## putative cytochrome C oxidase subunit IIb (TGGT1_310470) in Toxoplasma gondii

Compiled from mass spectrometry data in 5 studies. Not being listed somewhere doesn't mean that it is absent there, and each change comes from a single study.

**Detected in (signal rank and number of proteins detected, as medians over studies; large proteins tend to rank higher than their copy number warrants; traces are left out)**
cultured cells [rank 840 of 2600 (1 study)]
tachyzoites [rank 1200 of 4400 (3 studies, 990 to 2400)]

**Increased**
1% oxygen vs 21% oxygen, in parasites with wild-type TgPRO, in Toxoplasma gondii tachyzoites (RH dKU80 background) complemented with TgPRO, grown in human fibroblasts and isolated: 1.5-fold (n=3)